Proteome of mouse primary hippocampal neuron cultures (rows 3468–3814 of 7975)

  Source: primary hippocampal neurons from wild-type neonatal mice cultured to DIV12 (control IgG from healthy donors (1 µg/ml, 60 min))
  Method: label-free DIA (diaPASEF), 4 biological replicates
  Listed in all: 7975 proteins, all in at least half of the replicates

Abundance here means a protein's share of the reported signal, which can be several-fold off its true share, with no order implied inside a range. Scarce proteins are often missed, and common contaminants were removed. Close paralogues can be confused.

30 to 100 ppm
Phospholipid-transporting ATPase ABCA3 (Abca3) [Q8R420]; ATP-binding cassette sub-family B member 10, mitochondrial (Abcb10) [Q9JI39]; Arf-GAP with coiled-coil, ANK repeat and PH domain-containing protein (Acap3) [Q6NXL5]; Disintegrin and metalloproteinase domain-containing protein 10 (Adam10) [O35598]; Disintegrin and metalloproteinase domain-containing protein 9 (Adam9) [Q61072]; Double-stranded RNA-specific adenosine deaminase (Adar) [Q99MU3]; Adenylate cyclase type 2 (Adcy2) [Q80TL1]; Adhesion G protein-coupled receptor B2 (Adgrb2) [Q8CGM1]; Axin interactor, dorsalization-associated protein (Aida) [Q8C4Q6]; RAC-beta serine/threonine-protein kinase (Akt2) [Q60823]; AKT-interacting protein (Aktip) [Q64362]; Delta-aminolevulinic acid dehydratase (Alad) [P10518]; Anaphase-promoting complex subunit 5 (Anapc5) [Q8BTZ4]; Anoctamin-10 (Ano10) [Q8BH79]; AP-3 complex subunit sigma-2 (Ap3s2) [Q8BSZ2]; Methylthioribulose-1-phosphate dehydratase (Apip) [Q9WVQ5]; Rho GTPase-activating protein 26 (Arhgap26) [Q6ZQ82].
Rho GTPase-activating protein 44 (Arhgap44) [Q5SSM3]; Rho guanine nucleotide exchange factor 1 (Arhgef1) [Q61210]; AT-rich interactive domain-containing protein 1A (Arid1a) [A2BH40]; ADP-ribosylation factor-like protein 2 (Arl2) [Q9D0J4]; Armadillo repeat-containing X-linked protein 2 (Armcx2) [Q6A058]; Arf-GAP with SH3 domain, ANK repeat and PH domain-containing protein 1 (Asap1) [Q9QWY8]; Aspartyl/asparaginyl beta-hydroxylase (Asph) [Q8BSY0]; Aspartate beta-hydroxylase domain-containing protein 2 (Asphd2) [Q80VP9]; Phospholipid-transporting ATPase IH (Atp11a) [P98197]; Phospholipid-transporting ATPase IF (Atp11b) [Q6DFW5]; Galactosylgalactosylxylosylprotein 3-beta-glucuronosyltransferase 3 (B3gat3) [P58158]; Tyrosine-protein kinase BAZ1B (Baz1b) [Q9Z277]; BBSome complex member BBS1 (Bbs1) [Q3V3N7]; BET1 homolog (Bet1) [O35623]; Biglycan (Bgn) [P28653]; UPF0696 protein C11orf68 homolog (Bles03) [Q8VD62]; Bridge-like lipid transfer protein family member 3B (Bltp3b) [A2RSJ4].
bMERB domain-containing protein 1 (Bmerb1) [Q8R1Y2]; BRCA1-associated protein (Brap) [Q99MP8]; Bromodomain-containing protein 3 (Brd3) [Q8K2F0]; Bromodomain-containing protein 4 (Brd4) [Q9ESU6]; Voltage-dependent N-type calcium channel subunit alpha-1B (Cacna1b) [O55017]; Voltage-dependent L-type calcium channel subunit alpha-1C (Cacna1c) [Q01815]; Guided entry of tail-anchored proteins factor CAMLG (Camlg) [P49070]; Capping protein, Arp2/3 and myosin-I linker protein 2 (Carmil2) [Q3V3V9]; Coiled-coil domain-containing protein 136 (Ccdc136) [Q3TVA9]; Coiled-coil domain-containing protein 93 (Ccdc93) [Q7TQK5]; Parafibromin (Cdc73) [Q8JZM7]; Cyclin-dependent kinase 11B (Cdk11b) [P24788]; Cyclin-dependent kinase-like 5 (Cdkl5) [Q3UTQ8]; Cyclin-dependent kinase inhibitor 1B (Cdkn1b) [P46414]; Craniofacial development protein 1 (Cfdp1) [O88271]; Charged multivesicular body protein 2a (Chmp2a) [Q9DB34]; Muscarinic acetylcholine receptor M1 (Chrm1) [P12657].
Chloride intracellular channel protein 1 (Clic1) [Q9Z1Q5]; Chloride intracellular channel protein 4 (Clic4) [Q9QYB1]; UMP-CMP kinase 2, mitochondrial (Cmpk2) [Q3U5Q7]; Cap-specific mRNA (nucleoside-2'-O-)-methyltransferase 1 (Cmtr1) [Q9DBC3]; Metal transporter CNNM2 (Cnnm2) [Q3TWN3]; Collagen alpha-1(XIV) chain (Col14a1) [Q80X19]; 2-methoxy-6-polyprenyl-1,4-benzoquinol methylase, mitochondrial (Coq5) [Q9CXI0]; Cytoplasmic polyadenylation element-binding protein 2 (Cpeb2) [Q812E0]; Copine-3 (Cpne3) [Q8BT60]; Cleavage and polyadenylation specificity factor subunit 1 (Cpsf1) [Q9EPU4]; Lambda-crystallin homolog (Cryl1) [Q99KP3]; Quinone oxidoreductase-like protein 1 (Cryzl1) [Q921W4]; Cystatin-C (Cst3) [P21460]; Cystatin-B (Cstb) [Q62426]; CXXC motif containing zinc binding protein (Czib) [Q8BHG2]; Aspartate--tRNA ligase, mitochondrial (Dars2) [Q8BIP0]; Dynactin subunit 5 (Dctn5) [Q9QZB9].
Sphingolipid delta(4)-desaturase DES1 (Degs1) [O09005]; DnaJ homolog subfamily C member 3 (Dnajc3) [Q91YW3]; Protein DPCD (Dpcd) [Q8BPA8]; 2-(3-amino-3-carboxypropyl)histidine synthase subunit 1 (Dph1) [Q5NCQ5]; Dipeptidyl peptidase 8 (Dpp8) [Q80YA7]; Protein C-mannosyl-transferase DPY19L3 (Dpy19l3) [Q71B07]; Protein Dr1 (Dr1) [Q91WV0]; Dr1-associated corepressor (Drap1) [Q9D6N5]; D-aminoacyl-tRNA deacylase 1 (Dtd1) [Q9DD18]; Thymidylate kinase (Dtymk) [P97930]; Ethylmalonyl-CoA decarboxylase (Echdc1) [Q9D9V3]; Selenocysteine-specific elongation factor (Eefsec) [Q9JHW4]; Ephrin-B2 (Efnb2) [P52800]; Translation initiation factor eIF2B subunit alpha (Eif2b1) [Q99LC8]; Translation initiation factor eIF2B subunit epsilon (Eif2b5) [Q8CHW4]; Glycerophosphocholine cholinephosphodiesterase ENPP6 (Enpp6) [Q8BGN3]; Ectonucleoside triphosphate diphosphohydrolase 6 (Entpd6) [Q3U0P5].
Erbin (Erbin) [Q80TH2]; Persulfide dioxygenase ETHE1, mitochondrial (Ethe1) [Q9DCM0]; Ena/VASP-like protein (Evl) [P70429]; Oxaloacetate tautomerase FAHD1, mitochondrial (Fahd1) [Q8R0F8]; Protein FAM171B (Fam171b) [Q14CH0]; Protein FAM3C (Fam3c) [Q91VU0]; Protein FAM91A1 (Fam91a1) [Q3UVG3]; F-box and leucine-rich repeat protein 18 (Fbxl18) [E9PYR1]; F-box only protein 21 (Fbxo21) [Q8VDH1]; NADPH:adrenodoxin oxidoreductase, mitochondrial (Fdxr) [Q61578]; Flap endonuclease 1 (Fen1) [P39749]; Pre-mRNA 3'-end-processing factor FIP1 (Fip1l1) [Q9D824]; FK506-binding protein 15 (Fkbp15) [Q6P9Q6]; FRY like transcription coactivator (Fryl) [F8VQ05]; Alpha-ketoglutarate-dependent dioxygenase FTO (Fto) [Q8BGW1]; UAP56-interacting factor (Fyttd1) [Q91Z49]; Glucose-6-phosphatase 3 (G6pc3) [Q6NSQ9].
Lysosomal alpha-glucosidase (Gaa) [P70699]; Gamma-aminobutyric acid receptor subunit alpha-1 (Gabra1) [P62812]; Galactokinase (Galk1) [Q9R0N0]; GRB2-associated and regulator of MAPK protein (Garem1) [Q3UFT3]; Non-lysosomal glucosylceramidase (Gba2) [Q69ZF3]; GDP-L-fucose synthase (Gfus) [P23591]; GRB10-interacting GYF protein 2 (Gigyf2) [Q6Y7W8]; PDZ domain-containing protein GIPC1 (Gipc1) [Q9Z0G0]; Glycolipid transfer protein (Gltp) [Q9JL62]; Guanine nucleotide-binding protein G(I)/G(S)/G(O) subunit gamma-4 (Gng4) [P50153]; Golgin subfamily A member 1 (Golga1) [Q9CW79]; Golgin subfamily A member 7B (GOLGA7B) [Q9D428]; Golgi SNAP receptor complex member 1 (Gosr1) [O88630]; GPI-anchor transamidase component GPAA1 (Gpaa1) [Q9WTK3]; Glypican-2 (Gpc2) [Q8BKV1]; Glypican-5 (Gpc5) [Q8CAL5]; Glycerophosphocholine phosphodiesterase GPCPD1 (Gpcpd1) [Q8C0L9].
Glutathione peroxidase 7 (Gpx7) [Q99LJ6]; Glutamate receptor ionotropic, delta-1 (Grid1) [Q61627]; Glutamate receptor ionotropic, kainate 2 (Grik2) [P39087]; Metabotropic glutamate receptor 1 (Grm1) [P97772]; Metabotropic glutamate receptor 2 (Grm2) [Q14BI2]; Gastrin-releasing peptide (Grp) [Q8R1I2]; Glutathione S-transferase kappa 1 (Gstk1) [Q9DCM2]; Huntingtin-associated protein 1 (Hap1) [O35668]; HCLS1-associated protein X-1 (Hax1) [O35387]; 5'-deoxynucleotidase HDDC2 (Hddc2) [Q3SXD3]; Haloacid dehalogenase-like hydrolase domain-containing 5 (Hdhd5) [Q91WM2]; Beta-hexosaminidase subunit beta (Hexb) [P20060]; Protein HID1 (Hid1) [Q8R1F6]; Adenosine 5'-monophosphoramidase HINT3 (Hint3) [Q9CPS6]; Hexokinase-2 (Hk2) [O08528]; Hexokinase HKDC1 (Hkdc1) [Q91W97]; Homer protein homolog 2 (Homer2) [Q9QWW1].
17S U2 SnRNP complex component HTATSF1 (Htatsf1) [Q8BGC0]; Isoamyl acetate-hydrolyzing esterase 1 homolog (Iah1) [Q9DB29]; Iduronate 2-sulfatase (Ids) [Q08890]; Inosine-5'-monophosphate dehydrogenase 1 (Impdh1) [P50096]; Phosphatidylinositide phosphatase SAC2 (Inpp5f) [Q8CDA1]; Importin-11 (Ipo11) [Q8K2V6]; Isochorismatase domain-containing protein 1 (Isoc1) [Q91V64]; Integrin alpha-3 (Itga3) [Q62470]; Integrin alpha-5 (Itga5) [P11688]; Integral membrane protein 2B (Itm2b) [O89051]; Inositol 1,4,5-trisphosphate-gated calcium channel ITPR2 (Itpr2) [Q9Z329]; Katanin p60 ATPase-containing subunit A-like 1 (Katnal1) [Q8K0T4]; A-type voltage-gated potassium channel KCND1 (Kcnd1) [Q03719]; Small conductance calcium-activated potassium channel protein 2 (Kcnn2) [P58390]; Lysine-specific histone demethylase 1A (Kdm1a) [Q6ZQ88]; Dyslexia-associated protein KIAA0319-like protein (Kiaa0319l) [Q8K135]; Kinesin family member 13B (Kif13b) [A0A286YCV9].
Lysosome-associated membrane glycoprotein 5 (Lamp5) [Q9D387]; Probable leucine--tRNA ligase, mitochondrial (Lars2) [Q8VDC0]; LIM domain and actin-binding protein 1 (Lima1) [Q9ERG0]; Lipase maturation factor 2 (Lmf2) [Q8C3X8]; Acyl-CoA:lysophosphatidylglycerol acyltransferase 1 (Lpgat1) [Q91YX5]; Leucine-rich repeat and fibronectin type-III domain-containing protein 4 (Lrfn4) [Q80XU8]; Volume-regulated anion channel subunit LRRC8B (Lrrc8b) [Q5DU41]; ADP-ribose glycohydrolase MACROD2 (Macrod2) [Q3UYG8]; E3 ubiquitin-protein transferase MAEA (Maea) [Q4VC33]; MAGE family member D2 (Maged2) [Q9ER67]; Alpha-mannosidase 2C1 (Man2c1) [Q91W89]; Dual specificity mitogen-activated protein kinase kinase 6 (Map2k6) [P70236]; Mitogen-activated protein kinase kinase kinase kinase 5 (Map4k5) [Q8BPM2]; C-Jun-amino-terminal kinase-interacting protein 1 (Mapk8ip1) [Q9WVI9]; Microtubule-associated serine/threonine-protein kinase 3 (Mast3) [Q3U214]; Methyl-CpG-binding domain protein 3 (Mbd3) [Q9Z2D8]; DNA replication licensing factor MCM3 (Mcm3) [P25206].
MAM domain-containing glycosylphosphatidylinositol anchor protein 2 (Mdga2) [P60755]; eEF1A lysine and N-terminal methyltransferase (Mettl13) [Q91YR5]; Melanoma inhibitory activity protein 2 (Mia2) [Q91ZV0]; Calcium uptake protein 1, mitochondrial (Micu1) [Q8VCX5]; Myosin phosphatase Rho-interacting protein (Mprip) [P97434]; Large ribosomal subunit protein bL21m (Mrpl21) [Q9D1N9]; Large ribosomal subunit protein bL33m (Mrpl33) [Q9CQP0]; Large ribosomal subunit protein mL42 (Mrpl42) [Q9CPV3]; Large ribosomal subunit protein mL43 (Mrpl43) [Q99N89]; Large ribosomal subunit protein mL49 (Mrpl49) [Q9CQ40]; Large ribosomal subunit protein mL62 (Mrpl58) [Q8R035]; Small ribosomal subunit protein uS12m (Mrps12) [O35680]; Small ribosomal subunit protein mS33 (Mrps33) [Q9D2R8]; Mitochondrial peptide methionine sulfoxide reductase (Msra) [Q9D6Y7]; ATP synthase F(0) complex subunit 8 (Mtatp8) [P03930]; Unconventional myosin-XVI (Myo16) [Q5DU14]; Unconventional myosin-Vb (Myo5b) [P21271].
NEDD8-activating enzyme E1 regulatory subunit (Nae1) [Q8VBW6]; Alpha-N-acetylglucosaminidase (Naglu) [O88325]; N-acylneuraminate-9-phosphatase (Nanp) [Q9CPT3]; Nuclear receptor coactivator 7 (Ncoa7) [Q6DFV7]; Na(+)/H(+) exchange regulatory cofactor NHE-RF2 (Nherf2) [Q9JHL1]; Protein Niban 2 (Niban2) [Q8R1F1]; NF-kappa-B inhibitor-interacting Ras-like protein 2 (Nkiras2) [Q9CR56]; Neuroligin 4-like (Nlgn4l) [B0F2B4]; Nocturnin (Noct) [O35710]; Polynucleotide 5'-hydroxyl-kinase NOL9 (Nol9) [Q3TZX8]; Nucleolar and coiled-body phosphoprotein 1 (Nolc1) [E9Q5C9]; NPC intracellular cholesterol transporter 2 (Npc2) [Q9Z0J0]; Cytosolic purine 5'-nucleotidase (Nt5c2) [Q3V1L4]; 7-methylguanosine phosphate-specific 5'-nucleotidase (Nt5c3b) [Q3UFY7]; Nuclear ubiquitous casein and cyclin-dependent kinase substrate 1 (Nucks1) [Q80XU3]; Diphosphoinositol polyphosphate phosphohydrolase 3-alpha (Nudt10/Nudt11) [P0C027]; Acyl-coenzyme A diphosphatase NUDT19 (Nudt19) [P11930].
Bis(5'-nucleosyl)-tetraphosphatase [asymmetrical] (Nudt2) [P56380]; Nuclear mitotic apparatus protein 1 (Numa1) [E9Q7G0]; NACHT and WD repeat domain-containing protein 2 (Nwd2) [Q6P5U7]; Inositol polyphosphate 5-phosphatase OCRL (Ocrl) [Q6NVF0]; Oligodendrocyte-myelin glycoprotein (Omg) [Q63912]; Oxysterol-binding protein-related protein 6 (Osbpl6) [Q8BXR9]; RNA polymerase II-associated factor 1 homolog (Paf1) [Q8K2T8]; Protocadherin-8 (Pcdh8) [Q7TSK3]; Calmodulin regulator protein PCP4 (Pcp4) [P63054]; Platelet-derived growth factor receptor alpha (Pdgfra) [P26618]; Sister chromatid cohesion protein PDS5 homolog A (Pds5a) [Q6A026]; 6-phosphofructo-2-kinase/fructose-2,6-bisphosphatase 2 (Pfkfb2) [P70265]; PiggyBac transposable element-derived protein 5 (Pgbd5) [D3YZI9]; Phosphorylase b kinase regulatory subunit beta (Phkb) [Q7TSH2]; GPI-anchor transamidase component PIGT (Pigt) [Q8BXQ2]; Phosphatidylinositol 4,5-bisphosphate 3-kinase catalytic subunit alpha isoform (Pik3ca) [P42337]; Phosphatidylinositol 5-phosphate 4-kinase type-2 alpha (Pip4k2a) [O70172].
Platelet-activating factor acetylhydrolase (Pla2g7) [Q60963]; Inactive phospholipase C-like protein 1 (Plcl1) [Q3USB7]; PI-PLC X domain-containing protein 3 (Plcxd3) [Q8BLJ3]; Phospholipid phosphatase-related protein type 1 (Plppr1) [Q8BFZ2]; Plexin domain-containing protein 2 (Plxdc2) [Q9DC11]; GDP-fucose protein O-fucosyltransferase 2 (Pofut2) [Q8VHI3]; DNA-directed RNA polymerase II subunit RPB1 (Polr2a) [P08775]; DNA-directed RNA polymerases I, II, and III subunit RPABC5 (Polr2l) [P62876]; Peptidyl-prolyl cis-trans isomerase C (Ppic) [P30412]; Peptidyl-prolyl cis-trans isomerase G (Ppig) [A2AR02]; Protein phosphatase 1F (Ppm1f) [Q8CGA0]; Protoporphyrinogen oxidase (Ppox) [P51175]; Prickle-like protein 2 (Prickle2) [Q80Y24]; 5'-AMP-activated protein kinase subunit beta-2 (Prkab2) [Q6PAM0]; Protein kinase C iota type (Prkci) [Q62074]; Proline dehydrogenase 1, mitochondrial (Prodh) [Q9WU79]; U4/U6 small nuclear ribonucleoprotein Prp31 (Prpf31) [Q8CCF0].
Pre-mRNA-splicing factor 38B (Prpf38b) [Q80SY5]; Tyrosine-protein phosphatase non-receptor type 5 (Ptpn5) [P54830]; Receptor-type tyrosine-protein phosphatase kappa (Ptprk) [P35822]; Pituitary tumor-transforming gene 1 protein-interacting protein (Pttg1ip) [Q8R143]; Protein Njmu-R1 (Q9CYI0); Ras-related protein Rab-15 (Rab15) [Q8K386]; Ras-related protein Rab-2B (Rab2b) [P59279]; Ras-related protein Rab-33A (Rab33a) [P97950]; Rab-3A-interacting protein (Rab3ip) [Q68EF0]; RNA-binding Raly-like protein (Ralyl) [Q8BTF8]; Ran-binding protein 3 (Ranbp3) [Q9CT10]; Rap1 GTPase-activating protein 2 (Rap1gap2) [Q5SVL6]; RB1-inducible coiled-coil protein 1 (Rb1cc1) [Q9ESK9]; RNA-binding protein 26 (Rbm26) [Q6NZN0]; Rabenosyn-5 (Rbsn) [Q80Y56]; Reticulophagy regulator 2 (Retreg2) [Q6NS82]; Regulator of G-protein signaling 12 (Rgs12) [Q8CGE9].
Regulator of MON1-CCZ1 complex (Rmc1) [Q8VC42]; E3 ubiquitin-protein ligase RNF126 (Rnf126) [Q91YL2]; E3 ubiquitin-protein ligase RNF13 (Rnf13) [O54965]; RING-box protein 2 (Rnf7) [Q9WTZ1]; Ribosomal protein S6 kinase delta-1 (Rps6kc1) [Q8BLK9]; Protein S100-A11 (S100a11) [P50543]; Sterile alpha motif domain-containing protein 14 (Samd14) [Q8K070]; Serine--tRNA ligase, mitochondrial (Sars2) [Q9JJL8]; Sec1 family domain-containing protein 2 (Scfd2) [Q8BTY8]; Protein transport protein Sec24A (Sec24a) [Q3U2P1]; Semaphorin-4F (Sema4f) [Q9Z123]; Semaphorin-6B (Sema6b) [O54951]; Seizure 6-like protein (Sez6l) [Q6P1D5]; Protein shisa-7 (Shisa7) [Q8C3Q5]; Leucine-rich repeat protein SHOC-2 (Shoc2) [O88520]; Serine/threonine-protein kinase SIK3 (Sik3) [Q6P4S6]; Mitochondrial dicarboxylate carrier (Slc25a10) [Q9QZD8].
Proton myo-inositol cotransporter (Slc2a13) [Q3UHK1]; Proton-coupled zinc antiporter SLC30A9, mitochondrial (Slc30a9) [Q5IRJ6]; Sodium-dependent proline transporter (Slc6a7) [Q6PGE7]; Sodium/hydrogen exchanger 7 (Slc9a7) [Q8BLV3]; SLIT and NTRK-like protein 3 (Slitrk3) [Q810B9]; SLIT and NTRK-like protein 5 (Slitrk5) [Q810B7]; Stromal membrane-associated protein 2 (Smap2) [Q7TN29]; SWI/SNF-related matrix-associated actin-dependent regulator of chromatin subfamily A member 2 (Smarca2) [Q6DIC0]; SWI/SNF-related matrix-associated actin-dependent regulator of chromatin subfamily D member 3 (Smarcd3) [Q6P9Z1]; Structural maintenance of chromosomes flexible hinge domain-containing protein 1 (Smchd1) [Q6P5D8]; Gene model 561, (NCBI) (Smim26) [Q3V460]; U2 small nuclear ribonucleoprotein B'' (Snrpb2) [Q9CQI7]; Sorting nexin-14 (Snx14) [Q8BHY8]; Sorting nexin-17 (Snx17) [Q8BVL3]; Sorbitol dehydrogenase (Sord) [Q64442]; SPARC (Sparc) [P07214]; Protein spinster homolog 1 (Spns1) [Q8R0G7].
Testican-1 (Spock1) [Q62288]; Protein phosphatase Slingshot homolog 2 (Ssh2) [Q5SW75]; Alpha-N-acetylneuraminate alpha-2,8-sialyltransferase ST8SIA3 (St8sia3) [Q64689]; StAR-related lipid transfer protein 7, mitochondrial (Stard7) [Q8R1R3]; Serine/threonine-protein kinase 24 (Stk24) [Q99KH8]; Syntaxin-6 (Stx6) [Q9JKK1]; Transcription elongation factor SPT4-A (Supt4h1a/Supt4h1b) [P63271]; Synaptic vesicle glycoprotein 2C (Sv2c) [Q69ZS6]; Synaptic vesicle 2-related protein (Svop) [Q8BFT9]; SWISS-PROT:P08779 [CON18]; Transgelin-2 (Tagln2) [Q9WVA4]; TBC1 domain family member 13 (Tbc1d13) [Q8R3D1]; Tubulin-specific chaperone A (Tbca) [P48428]; TBC domain-containing protein kinase-like protein (Tbck) [Q8BM85]; F-box-like/WD repeat-containing protein TBL1XR1 (Tbl1xr1) [Q8BHJ5]; Tectonin beta-propeller repeat-containing protein 1 (Tecpr1) [Q80VP0]; Telomeric repeat-binding factor 2 (Terf2) [O35144].
Testis-expressed protein 2 (Tex2) [Q6ZPJ0]; Transforming growth factor-beta receptor-associated protein 1 (Tgfbrap1) [Q3UR70]; THUMP domain-containing protein 1 (Thumpd1) [Q99J36]; Mitochondrial import inner membrane translocase subunit Tim8 B (Timm8b) [P62077]; Delta(14)-sterol reductase TM7SF2 (Tm7sf2) [Q71KT5]; Transmembrane and coiled-coil domains protein 1 (Tmcc1) [Q69ZZ6]; Transmembrane protein 132B (Tmem132b) [F7BAB2]; Putative divalent cation/proton antiporter TMEM165 (Tmem165) [P52875]; Torsin-1A (Tor1a) [Q9ER39]; Trophoblast glycoprotein (Tpbg) [Q9Z0L0]; Two pore calcium channel protein 1 (Tpcn1) [Q9EQJ0]; Tropomyosin beta chain (Tpm2) [P58774]; Thiopurine S-methyltransferase (Tpmt) [O55060]; Tripeptidyl-peptidase 1 (Tpp1) [O89023]; TNF receptor-associated factor 3 (Traf3) [Q60803]; TSC22 domain family protein 4 (Tsc22d4) [Q9EQN3]; Translin-associated protein X (Tsnax) [Q9QZE7].
Tetraspanin-13 (Tspan13) [Q9D8C2]; Tetratricopeptide repeat protein 1 (Ttc1) [Q91Z38]; Titin (Ttn) [A2ASS6]; Alpha-tocopherol transfer protein-like (Ttpal) [Q9D3D0]; Thioredoxin domain-containing protein 15 (Txndc15) [Q6P6J9]; Ubiquitin-associated and SH3 domain-containing protein B (Ubash3b) [Q8BGG7]; Ubiquitin-conjugating enzyme E2 H (Ube2h) [P62257]; Ubiquitin-conjugating enzyme E2 K (Ube2k) [P61087]; Netrin receptor UNC5C (Unc5c) [O08747]; Ubiquinol-cytochrome c reductase complex assembly factor 1 (Uqcc1) [Q9CWU6]; Ubiquitin-related modifier 1 (Urm1) [Q9D2P4]; Vasodilator-stimulated phosphoprotein (Vasp) [P70460]; Very low-density lipoprotein receptor (Vldlr) [P98156]; Vacuolar protein sorting 13D (Vps13d) [B1ART2]; Vesicle transport through interaction with t-SNAREs homolog 1A (Vti1a) [O89116]; Actin-binding protein WASF3 (Wasf3) [Q8VHI6]; Actin nucleation-promoting factor WASL (Wasl) [Q91YD9].
WD repeat-containing protein 44 (Wdr44) [Q6NVE8]; ATPase WRNIP1 (Wrnip1) [Q91XU0]; DNA repair protein complementing XP-C cells homolog (Xpc) [P51612]; 5'-3' exoribonuclease 1 (Xrn1) [P97789]; Protein zer-1 homolog (Zer1) [Q80ZJ6]; Zinc finger protein 428 (Znf428) [Q8C1M2]; Protein ZNRD2 (Znrd2) [P56873].